## Non-esterified fatty acids in plasma of vehicle-treated UCD-T2DM rats

The UCD-T2DM rat is a polygenic model of obesity and type 2 diabetes. This study examined developmental exposure to triphenyl phosphate, an organophosphate flame retardant and plasticizer, which pregnant dams received by mouth from gestational day 8 through weaning. These samples come from the comparison arm, which received only the ethanol vehicle; rats were fasted before blood collection. Free fatty acids were methylated and measured by targeted GC-MS.

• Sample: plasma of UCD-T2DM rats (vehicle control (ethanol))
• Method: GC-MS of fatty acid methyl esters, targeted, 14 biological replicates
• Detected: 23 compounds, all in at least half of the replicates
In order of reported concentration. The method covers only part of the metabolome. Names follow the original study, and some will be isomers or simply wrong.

• Linoleic acid
• Palmitic acid
• Oleic acid
• Arachidonic acid
• Docosahexaenoic acid
• FA 16:1
• Stearic acid
• FA 18:1
• FA 18:3
• Adrenic acid
• FA 22:5
• FA 20:3
• Palmitelaidic acid
• Eicosadienoic acid
• Docosapentaenoic acid
• FA 20:1
• gamma-Linolenic acid
• FA 15:0
• FA 20:5
• FA 17:0
• Arachidic acid
• Eicosatetraenoic acid
• Docosadienoic acid

Linoleic, palmitic and oleic acids lead the profile, followed by arachidonic acid, docosahexaenoic acid and an unresolved 16:1 species. This composition fits fasting free fatty acids released from adipose tissue stores, with a notable share of long-chain polyunsaturated species. Several entries give only chain length and number of double bonds, so positional isomers are not resolved; the second 18:1 species is probably not oleic acid.